# GNB1 Guanine nucleotide-binding protein G(I)/G(S)/G(T) subunit beta-1 in Macaca mulatta

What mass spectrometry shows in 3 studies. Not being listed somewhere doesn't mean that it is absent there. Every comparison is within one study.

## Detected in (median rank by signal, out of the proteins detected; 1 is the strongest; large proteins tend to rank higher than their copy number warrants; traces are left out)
superior temporal gyrus; rank 52 of 6000 (1 study)
frontal pole; rank 54 of 6000 (1 study)
hypothalamus; rank 62 of 6100 (1 study)
supramarginal gyrus; rank 65 of 6200 (1 study)
hippocampus; rank 88 of 5800 (1 study)
dorsolateral prefrontal cortex; rank 54 of 1100 (1 study)
entorhinal cortex; rank 82 of 1300 (1 study)
primary visual cortex; rank 90 of 1200 (1 study)
pituitary gland; rank 300 of 7200 (1 study)
uterus; rank 300 of 4800 (1 study)
lung; rank 380 of 6200 (1 study)
fallopian tube; rank 430 of 6400 (1 study)
aortic arch; rank 380 of 4800 (1 study)
spleen; rank 500 of 6400 (1 study)
carotid artery; rank 420 of 4500 (1 study)
thymus; rank 520 of 6800 (1 study)
ileocecum; rank 490 of 5300 (1 study)
ovary; rank 500 of 4400 (1 study)
cecum; rank 650 of 6500 (1 study)
pancreas; rank 620 of 5300 (1 study)
stomach; rank 700 of 6600 (1 study)
facial skin; rank 530 of 3400 (1 study)
femoral vein; rank 520 of 3300 (1 study)
heart; rank 530 of 3300 (1 study)
duodenum; rank 750 of 5900 (1 study)
kidney; rank 890 of 5900 (1 study)
adrenal gland; rank 980 of 7100 (1 study)
skin of back; rank 980 of 5300 (1 study)
femoral artery; rank 860 of 3500 (1 study)
liver; rank 1100 of 4900 (1 study)
seminal plasma; rank 680 of 1600 (1 study)
thyroid gland; rank 1300 of 5000 (1 study)